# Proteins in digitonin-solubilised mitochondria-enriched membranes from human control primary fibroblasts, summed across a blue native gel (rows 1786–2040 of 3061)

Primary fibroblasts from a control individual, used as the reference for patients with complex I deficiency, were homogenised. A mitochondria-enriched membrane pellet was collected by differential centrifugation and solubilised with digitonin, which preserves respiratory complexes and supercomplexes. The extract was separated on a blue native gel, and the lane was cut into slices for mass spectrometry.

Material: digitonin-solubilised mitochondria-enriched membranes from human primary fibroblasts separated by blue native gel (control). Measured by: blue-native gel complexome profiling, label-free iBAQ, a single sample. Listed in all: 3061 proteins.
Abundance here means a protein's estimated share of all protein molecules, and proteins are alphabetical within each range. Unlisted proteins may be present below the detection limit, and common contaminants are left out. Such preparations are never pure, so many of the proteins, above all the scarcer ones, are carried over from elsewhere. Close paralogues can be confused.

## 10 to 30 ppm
• 4-aminobutyrate aminotransferase, mitochondrial (ABAT) [annotated in: mitochondrion]
• Costars family protein ABRACL (ABRACL)
• Isobutyryl-CoA dehydrogenase, mitochondrial (ACAD8) [annotated in: mitochondrion]
• Cytosolic acyl coenzyme A thioester hydrolase (ACOT7) [annotated in: cytoplasm and cytosol]
• Peroxisomal acyl-coenzyme A oxidase 2 (ACOX2) [annotated in: peroxisome]
• Disintegrin and metalloproteinase domain-containing protein 10 (ADAM10) [annotated in: cell membrane and Golgi]
• Disintegrin and metalloproteinase domain-containing protein 9 (ADAM9) [annotated in: cell membrane and secreted]
• ADP-ribosylhydrolase ARH3 (ADPRS) [annotated in: nucleus and cytoplasm]
• Adenylosuccinate lyase (ADSL)
• Arf-GAP domain and FG repeat-containing protein 1 (AGFG1) [annotated in: nucleus and cytoplasmic vesicle]
• Ferroptosis suppressor protein 1 (AIFM2) [annotated in: lipid droplet and cell membrane]
• AH receptor-interacting protein (AIP) [annotated in: cytoplasm]
• Ankyrin repeat domain-containing protein 13A (ANKRD13A) [annotated in: cell membrane and late endosome]
• AP-2 complex subunit alpha-2 (AP2A2) [annotated in: cell membrane and membrane]
• AP-3 complex subunit beta-1 (AP3B1) [annotated in: cytoplasmic vesicle and clathrin-coated vesicle membrane]
• MICOS complex subunit MIC27 (APOOL) [annotated in: mitochondrion]
• Amyloid-beta precursor protein (APP) [annotated in: cell membrane and membrane]
• ADP-ribosylation factor GTPase-activating protein 1 (ARFGAP1) [annotated in: cytoplasm and Golgi]
• ADP-ribosylation factor-like protein 2 (ARL2) [annotated in: mitochondrion and cytoplasm]
• Acid ceramidase (ASAH1) [annotated in: lysosome and secreted]
• Argininosuccinate lyase (ASL)
• Phospholipid-transporting ATPase IG (ATP11C) [annotated in: cell membrane and endoplasmic reticulum]
• Endoplasmic reticulum transmembrane helix translocase (ATP13A1) [annotated in: endoplasmic reticulum]
• V-type proton ATPase 116 kDa subunit a 2 (ATP6V0A2) [annotated in: cell membrane and endosome membrane]
• V-type proton ATPase subunit d 2 (ATP6V0D2)
• V-type proton ATPase subunit C 1 (ATP6V1C1) [annotated in: cytoplasmic vesicle and secretory vesicle]
• V-type proton ATPase subunit H (ATP6V1H) [annotated in: cytoplasmic vesicle and clathrin-coated vesicle membrane]
• ATP synthase mitochondrial F1 complex assembly factor 1 (ATPAF1) [annotated in: mitochondrion]
• Beta-1,3-glucosyltransferase (B3GLCT) [annotated in: endoplasmic reticulum]
• BPTF-associated chromatin complex component 1 (BACC1) [annotated in: nucleus]
• Branched-chain-amino-acid aminotransferase, cytosolic (BCAT1) [annotated in: cytoplasm]
• BEN domain-containing protein 7 (BEND7)
• Protein bicaudal D homolog 2 (BICD2) [annotated in: Golgi and cytoplasm]
• BCL2/adenovirus E1B 19 kDa protein-interacting protein 3-like (BNIP3L) [annotated in: nucleus and endoplasmic reticulum]
• Calcyclin-binding protein (CACYBP) [annotated in: nucleus and cytoplasm]
• Calcium/calmodulin-dependent protein kinase type II subunit gamma (CAMK2G/CAMK2B) [annotated in: sarcoplasmic reticulum membrane]
• Caspase recruitment domain-containing protein 19 (CARD19) [annotated in: nucleus and endoplasmic reticulum]
• Histone-arginine methyltransferase CARM1 (CARM1) [annotated in: nucleus and cytoplasm]
• Calpastatin (CAST)
• Cyclin-Y (CCNY/CCNYL1) [annotated in: cell membrane and nucleus]
• Hsp90 co-chaperone Cdc37 (CDC37) [annotated in: cytoplasm]
• Ceramide synthase 6 (CERS6) [annotated in: endoplasmic reticulum]
• Cysteine and histidine-rich domain-containing protein 1 (CHORDC1)
• H(+)/Cl(-) exchange transporter 7 (CLCN7) [annotated in: lysosome]
• Tetranectin (CLEC3B) [annotated in: secreted]
• Calponin-1 (CNN1)
• Collagen alpha-1(XVIII) chain (COL18A1) [annotated in: secreted and extracellular space]
• 2-methoxy-6-polyprenyl-1,4-benzoquinol methylase, mitochondrial (COQ5) [annotated in: mitochondrion]
• Cytochrome c oxidase assembly protein COX19 (COX19) [annotated in: cytoplasm and cytosol]
• Carboxypeptidase A4 (CPA4) [annotated in: secreted]
• Oxygen-dependent coproporphyrinogen-III oxidase, mitochondrial (CPOX) [annotated in: mitochondrion]
• Serine/threonine-protein phosphatase CPPED1 (CPPED1) [annotated in: cytoplasm]
• Adapter molecule crk (CRK) [annotated in: cytoplasm and cell membrane]
• Cysteine and glycine-rich protein 2 (CSRP2) [annotated in: nucleus]
• Procathepsin L (CTSL) [annotated in: lysosome and apical cell membrane]
• Cullin-4B (CUL4B) [annotated in: cytoplasm and nucleus]
• Cytochrome P450 20A1 (CYP20A1) [annotated in: membrane]
• Lipoamide acyltransferase component of branched-chain alpha-keto acid dehydrogenase complex, mitochondrial (DBT) [annotated in: mitochondrion]
• Decorin (DCN) [annotated in: secreted and extracellular space]
• DNA damage-binding protein 1 (DDB1) [annotated in: cytoplasm and nucleus]
• Discoidin domain-containing receptor 2 (DDR2) [annotated in: cell membrane]
• Dihydroorotate dehydrogenase (quinone), mitochondrial (DHODH) [annotated in: mitochondrion]
• Dehydrogenase/reductase SDR family member 7B (DHRS7B) [annotated in: endoplasmic reticulum]
• DnaJ homolog subfamily A member 2 (DNAJA2) [annotated in: membrane]
• DnaJ homolog subfamily A member 3, mitochondrial (DNAJA3) [annotated in: mitochondrion and cytoplasm]
• DnaJ homolog subfamily C member 8 (DNAJC8) [annotated in: nucleus]
• Aspartyl aminopeptidase (DNPEP) [annotated in: cytoplasm]
• Dolichyldiphosphatase 1 (DOLPP1) [annotated in: endoplasmic reticulum]
• Dipeptidyl peptidase 4 (DPP4) [annotated in: secreted and cell membrane]
• Dipeptidyl peptidase 2 (DPP7) [annotated in: lysosome and cytoplasmic vesicle]
• Developmentally-regulated GTP-binding protein 1 (DRG1) [annotated in: nucleus and cytoplasm]
• Dymeclin (DYM) [annotated in: cytoplasm and Golgi]
• Early endosome antigen 1 (EEA1) [annotated in: cytoplasm and early endosome membrane]
• Eukaryotic translation initiation factor 3 subunit M (EIF3M) [annotated in: cytoplasm]
• Eukaryotic translation initiation factor 4B (EIF4B)
• Eukaryotic translation initiation factor 4 gamma 2 (EIF4G2)
• ER membrane protein complex subunit 10 (EMC10) [annotated in: endoplasmic reticulum and secreted]
• Enolase-phosphatase E1 (ENOPH1) [annotated in: cytoplasm and nucleus]
• Transcription and mRNA export factor ENY2 (ENY2) [annotated in: nucleus and nucleoplasm]
• Epidermal growth factor receptor substrate 15-like 1 (EPS15L1) [annotated in: cell membrane and nucleus]
• Endoplasmic reticulum aminopeptidase 2 (ERAP2) [annotated in: endoplasmic reticulum]
• Protein FAM136A (FAM136A)
• Phenylalanine--tRNA ligase beta subunit (FARSB) [annotated in: cytoplasm]
• Fibrillin-1 (FBN1) [annotated in: secreted and extracellular space]
• Acyl-coenzyme A diphosphatase FITM2 (FITM2) [annotated in: endoplasmic reticulum]
• Far upstream element-binding protein 1 (FUBP1) [annotated in: nucleus]
• RNA-binding protein FUS (FUS) [annotated in: nucleus]
• Frizzled-2 (FZD2) [annotated in: membrane and cell membrane]
• Frizzled-7 (FZD7) [annotated in: cell membrane and endosome membrane]
• Galactose mutarotase (GALM) [annotated in: cytoplasm]
• GRIP and coiled-coil domain-containing protein 1 (GCC1) [annotated in: cytoplasm and Golgi]
• GRIP and coiled-coil domain-containing protein 2 (GCC2) [annotated in: cytoplasm and Golgi]
• Growth hormone-inducible transmembrane protein (GHITM) [annotated in: mitochondrion]
• Glutaredoxin-1 (GLRX) [annotated in: cytoplasm]
• Glycosyltransferase 8 domain-containing protein 1 (GLT8D1) [annotated in: membrane]
• Mannose-1-phosphate guanylyltransferase regulatory subunit alpha (GMPPA) [annotated in: cytoplasm]
• Dihydroxyacetone phosphate acyltransferase (GNPAT) [annotated in: peroxisome]
• Glucosamine-6-phosphate deaminase 1 (GNPDA1) [annotated in: cytoplasm]
• Golgi membrane protein 1 (GOLM1) [annotated in: Golgi]
• Golgi SNAP receptor complex member 2 (GOSR2) [annotated in: Golgi and endoplasmic reticulum]
• Growth factor receptor-bound protein 2 (GRB2) [annotated in: nucleus and cytoplasm]
• Glutathione S-transferase Mu 1 (GSTM1) [annotated in: cytoplasm]
• 2-hydroxyacyl-CoA lyase 1 (HACL1) [annotated in: peroxisome]
• HIG1 domain family member 2A, mitochondrial (HIGD2A) [annotated in: mitochondrion]
• Heterogeneous nuclear ribonucleoprotein L (HNRNPL) [annotated in: nucleus and nucleoplasm]
• Protein Hook homolog 3 (HOOK3) [annotated in: cytoplasm and cytoskeleton]
• Hippocalcin-like protein 1 (HPCAL1/HPCA) [annotated in: membrane]
• GTPase HRas (HRAS) [annotated in: cell membrane and Golgi]
• Inactive hydroxysteroid dehydrogenase-like protein 1 (HSDL1) [annotated in: mitochondrion]
• Isoamyl acetate-hydrolyzing esterase 1 homolog (IAH1)
• Insulin-like growth factor 2 mRNA-binding protein 2 (IGF2BP2) [annotated in: nucleus and cytoplasm]
• Insulin-like growth factor-binding protein 4 (IGFBP4) [annotated in: secreted]
• Importin-11 (IPO11) [annotated in: cytoplasm and nucleus]
• Ubiquitin-like protein ISG15 (ISG15) [annotated in: cytoplasm and secreted]
• IST1 homolog (IST1) [annotated in: cytoplasmic vesicle and cytoplasm]
• Immunoglobulin J chain (JCHAIN) [annotated in: secreted]
• Glutathione S-transferase LANCL1 (LANCL1) [annotated in: cytoplasm and cell membrane]
• LIM and senescent cell antigen-like-containing domain protein 1 (LIMS1) [annotated in: cell junction and focal adhesion]
• VIP36-like protein (LMAN2L) [annotated in: endoplasmic reticulum and Golgi]
• LIM domain 7 (LMO7)
• Leucyl-cystinyl aminopeptidase (LNPEP) [annotated in: cell membrane and secreted]
• Leucine-rich repeat-containing protein 15 (LRRC15) [annotated in: cell membrane]
• Leucine-rich repeat flightless-interacting protein 1 (LRRFIP1) [annotated in: nucleus and cytoplasm]
• Leukotriene A-4 hydrolase (LTA4H) [annotated in: cytoplasm]
• Protein LZIC (LZIC)
• Alpha-mannosidase 2C1 (MAN2C1) [annotated in: cytoplasm]
• Microtubule-associated protein 1A (MAP1A) [annotated in: cytoplasm and cytoskeleton]
• Methionine--tRNA ligase, cytoplasmic (MARS1) [annotated in: cytoplasm and cytosol]
• Acyl-coenzyme A thioesterase MBLAC2 (MBLAC2) [annotated in: endoplasmic reticulum and cell membrane]
• Mapk-regulated corepressor-interacting protein 1 (MCRIP1) [annotated in: nucleus and cytoplasm]
• MyoD family inhibitor domain-containing protein (MDFIC) [annotated in: nucleus and nucleolus]
• Mitofusin-1 (MFN1) [annotated in: mitochondrion and cytoplasm]
• Major facilitator superfamily domain-containing protein 10 (MFSD10) [annotated in: nucleus and cell membrane]
• Melanoma inhibitory activity protein 2 (MIA2) [annotated in: endoplasmic reticulum]
• Corrinoid adenosyltransferase MMAB (MMAB) [annotated in: mitochondrion]
• Neprilysin (MME) [annotated in: cell membrane]
• Helicase MOV-10 (MOV10) [annotated in: cytoplasm and p-body]
• DBH-like monooxygenase protein 1 (MOXD1) [annotated in: endoplasmic reticulum]
• Large ribosomal subunit protein uL3m (MRPL3) [annotated in: mitochondrion]
• Small ribosomal subunit protein uS11m (MRPS11) [annotated in: mitochondrion]
• Small ribosomal subunit protein uS15m (MRPS15) [annotated in: mitochondrion]
• S-methyl-5'-thioadenosine phosphorylase (MTAP) [annotated in: cytoplasm and nucleus]
• Matrix remodeling-associated protein 8 (MXRA8) [annotated in: cell membrane and cell junction]
• Myosin light chain kinase, smooth muscle (MYLK) [annotated in: cytoplasm and cell projection]
• N-alpha-acetyltransferase 50 (NAA50) [annotated in: cytoplasm and nucleus]
• Nicotinamide phosphoribosyltransferase (NAMPT) [annotated in: nucleus and cytoplasm]
• Protein NDRG1 (NDRG1) [annotated in: cytoplasm and cytosol]
• Protein NipSnap homolog 2 (NIPSNAP2) [annotated in: mitochondrion]
• NPC intracellular cholesterol transporter 1 (NPC1) [annotated in: late endosome membrane and lysosome]
• 5'-nucleotidase domain-containing protein 3 (NT5DC3)
• NudC domain-containing protein 2 (NUDCD2) [annotated in: chromosome and centromere]
• Acyl-coenzyme A diphosphatase NUDT19 (NUDT19) [annotated in: peroxisome]
• Nucleoredoxin (NXN) [annotated in: cytoplasm and cytosol]
• Optic atrophy 3 protein (OPA3) [annotated in: mitochondrion]
• Oxysterol-binding protein-related protein 3 (OSBPL3) [annotated in: endoplasmic reticulum and cytoplasm]
• Oxysterol-binding protein-related protein 8 (OSBPL8) [annotated in: endoplasmic reticulum and nucleus]
• Protein kinase C and casein kinase substrate in neurons protein 2 (PACSIN2) [annotated in: cytoplasm and cytoskeleton]
• Platelet-activating factor acetylhydrolase IB subunit alpha1 (PAFAH1B3) [annotated in: cytoplasm]
• Palladin (PALLD) [annotated in: cytoplasm and cytoskeleton]
• Bifunctional 3'-phosphoadenosine 5'-phosphosulfate synthase 2 (PAPSS2)
• PRKC apoptosis WT1 regulator protein (PAWR) [annotated in: cytoplasm and nucleus]
• Protein PBDC1 (PBDC1)
• Pre-B-cell leukemia transcription factor-interacting protein 1 (PBXIP1) [annotated in: cytoplasm and cytoskeleton]
• Phosducin-like protein 3 (PDCL3) [annotated in: cytoplasm and perinuclear region]
• Peroxisomal biogenesis factor 19 (PEX19) [annotated in: cytoplasm and peroxisome]
• Prefoldin subunit 5 (PFDN5) [annotated in: nucleus and cytoplasm]
• Phosphatidylinositol 4-kinase type 2-alpha (PI4K2A) [annotated in: Golgi and membrane raft]
• Peptidyl-prolyl cis-trans isomerase NIMA-interacting 1 (PIN1) [annotated in: nucleus and cytoplasm]
• Phospholipase A-2-activating protein (PLAA) [annotated in: nucleus and cytoplasm]
• Pleckstrin homology domain-containing family O member 2 (PLEKHO2)
• Pyridoxal phosphate homeostasis protein (PLPBP)
• Phosphomannomutase 2 (PMM2) [annotated in: cytoplasm]
• Phosphomevalonate kinase (PMVK) [annotated in: cytoplasm and cytosol]
• Liprin-beta-1 (PPFIBP1) [annotated in: cytoplasm and cell cortex]
• Serine/threonine-protein phosphatase PP1-gamma catalytic subunit (PPP1CC) [annotated in: cytoplasm and nucleus]
• Serine/threonine-protein phosphatase 2A 55 kDa regulatory subunit B alpha isoform (PPP2R2A)
• 5'-AMP-activated protein kinase catalytic subunit alpha-1 (PRKAA1) [annotated in: cytoplasm and nucleus]
• cAMP-dependent protein kinase catalytic subunit alpha (PRKACA) [annotated in: cytoplasm and cell membrane]
• 5'-AMP-activated protein kinase subunit gamma-1 (PRKAG1)
• Protein PRRC2C (PRRC2C) [annotated in: cytoplasm and stress granule]
• Pregnancy-specific beta-1-glycoprotein 5 (PSG5/PSG7) [annotated in: secreted]
• Proteasome subunit beta type-8 (PSMB8) [annotated in: cytoplasm and nucleus]
• 26S proteasome non-ATPase regulatory subunit 10 (PSMD10) [annotated in: cytoplasm and nucleus]
• Prostaglandin reductase 3 (PTGR3) [annotated in: peroxisome]
• Periodic tryptophan protein 1 homolog (PWP1) [annotated in: nucleus and nucleolus]
• Dihydropteridine reductase (QDPR)
• Ras-related protein Rab-30 (RAB30) [annotated in: membrane and Golgi]
• Ras-related protein Rab-31 (RAB31) [annotated in: Golgi and early endosome]
• Rap1 GTPase-GDP dissociation stimulator 1 (RAP1GDS1) [annotated in: cytoplasm and cytosol]
• Retinol dehydrogenase 13 (RDH13) [annotated in: mitochondrion]
• Reticulophagy regulator 3 (RETREG3) [annotated in: endoplasmic reticulum]
• Mitochondrial Rho GTPase 1 (RHOT1) [annotated in: mitochondrion]
• RAD50-interacting protein 1 (RINT1) [annotated in: cytoplasm and endoplasmic reticulum]
• Regulator of microtubule dynamics protein 2 (RMDN2) [annotated in: membrane and cytoplasm]
• Required for meiotic nuclear division protein 1 homolog (RMND1) [annotated in: mitochondrion]
• Rho-associated protein kinase 1 (ROCK1) [annotated in: cytoplasm and cytoskeleton]
• Protein XRP2 (RP2) [annotated in: cell membrane and cell projection]
• RUN and FYVE domain-containing protein 1 (RUFY1) [annotated in: early endosome membrane]
• Secretory carrier-associated membrane protein 1 (SCAMP1) [annotated in: Golgi and recycling endosome membrane]
• Epimerase family protein SDR39U1 (SDR39U1)
• SEC23-interacting protein (SEC23IP) [annotated in: cytoplasmic vesicle and copii-coated vesicle membrane]
• Selenoprotein K (SELENOK) [annotated in: endoplasmic reticulum and cell membrane]
• Septin-8 (SEPTIN8) [annotated in: cytoplasm and cytoskeleton]
• Serine incorporator 1 (SERINC1) [annotated in: endoplasmic reticulum]
• Plasminogen activator inhibitor 1 (SERPINE1) [annotated in: secreted]
• Histone-lysine N-methyltransferase SETD7 (SETD7) [annotated in: nucleus and chromosome]
• Sphingosine-1-phosphate phosphatase 1 (SGPP1) [annotated in: endoplasmic reticulum and cell membrane]
• Endophilin-A2 (SH3GL1) [annotated in: cytoplasm and early endosome membrane]
• Monocarboxylate transporter 2 (SLC16A7) [annotated in: cell membrane and basolateral cell membrane]
• Neutral amino acid transporter A (SLC1A4) [annotated in: membrane and melanosome]
• Solute carrier family 25 member 32 (SLC25A32) [annotated in: mitochondrion]
• Solute carrier family 52, riboflavin transporter, member 2 (SLC52A2) [annotated in: cell membrane]
• Solute carrier family 67 member A1 (SLC67A1) [annotated in: apical cell membrane]
• STE20-like serine/threonine-protein kinase (SLK) [annotated in: cytoplasm]
• Spermine synthase (SMS)
• Sorting nexin-9 (SNX9) [annotated in: cytoplasmic vesicle membrane and cell membrane]
• Protein spinster homolog 1 (SPNS1) [annotated in: lysosome and mitochondrion]
• Spectrin alpha chain, non-erythrocytic 1 (SPTAN1) [annotated in: cytoplasm and cytoskeleton]
• Spermidine synthase (SRM)
• Signal recognition particle subunit SRP68 (SRP68) [annotated in: cytoplasm and nucleus]
• Signal recognition particle 9 kDa protein (SRP9) [annotated in: cytoplasm]
• Serine/arginine-rich splicing factor 5 (SRSF5/SRSF6/SRSF4) [annotated in: nucleus]
• Sarcospan (SSPN) [annotated in: cell membrane and sarcolemma]
• Syntaxin-binding protein 3 (STXBP3) [annotated in: cytoplasm and cytosol]
• Sulfite oxidase, mitochondrial (SUOX) [annotated in: mitochondrion]
• Surfeit locus protein 1 (SURF1) [annotated in: mitochondrion]
• Synapse-associated protein 1 (SYAP1) [annotated in: cytoplasm and perinuclear region]
• TAR DNA-binding protein 43 (TARDBP) [annotated in: nucleus and cytoplasm]
• Teneurin-3 (TENM3) [annotated in: cell membrane and cell projection]
• Protein THEM6 (THEM6) [annotated in: secreted]
• Transmembrane protein 115 (TMEM115) [annotated in: Golgi]
• Endosomal/lysosomal proton channel TMEM175 (TMEM175) [annotated in: endosome membrane and lysosome]
• Transmembrane protein 214 (TMEM214) [annotated in: endoplasmic reticulum]
• Transmembrane protein 87A (TMEM87A) [annotated in: cell membrane and Golgi]
• Transmembrane protein 87B (TMEM87B) [annotated in: Golgi]
• TATA element modulatory factor (TMF1) [annotated in: cytoplasm and nucleus]
• Transmembrane and ubiquitin-like domain-containing protein 2 (TMUB2) [annotated in: membrane]
• Thioredoxin-related transmembrane protein 4 (TMX4) [annotated in: nucleus and endoplasmic reticulum]
• Toll-interacting protein (TOLLIP) [annotated in: cytoplasm and endosome]
• Target of Myb1 membrane trafficking protein (TOM1) [annotated in: cytoplasm and endosome membrane]
• Mitochondrial import receptor subunit TOM6 homolog (TOMM6) [annotated in: mitochondrion]
• E3 ubiquitin-protein ligase TRIM21 (TRIM21) [annotated in: cytoplasm and cytoplasmic vesicle]
• CCA tRNA nucleotidyltransferase 1, mitochondrial (TRNT1) [annotated in: mitochondrion and cytoplasm]
• Tetraspanin-14 (TSPAN14) [annotated in: cell membrane]
• Tetraspanin-6 (TSPAN6) [annotated in: membrane]
• Thioredoxin-interacting protein (TXNIP) [annotated in: cytoplasm and nucleus]
• NEDD8-conjugating enzyme Ubc12 (UBE2M)
• Ubiquilin-1 (UBQLN1/UBQLN4) [annotated in: cytoplasm and nucleus]
• Ubiquitin-related modifier 1 (URM1) [annotated in: cytoplasm]
• Prefoldin subunit 3 (VBP1) [annotated in: cytoplasm and nucleus]
• Vacuolar protein-sorting-associated protein 25 (VPS25) [annotated in: cytoplasm and endosome membrane]
• Vesicle transport through interaction with t-SNAREs homolog 1B (VTI1B) [annotated in: early endosome membrane and late endosome membrane]
• Protein Wnt-5a (WNT5A) [annotated in: secreted and extracellular space]
• Protein archease (ZBTB8OS)
• Pancreatic adenocarcinoma up-regulated factor (ZG16B) [annotated in: secreted and cytoplasm]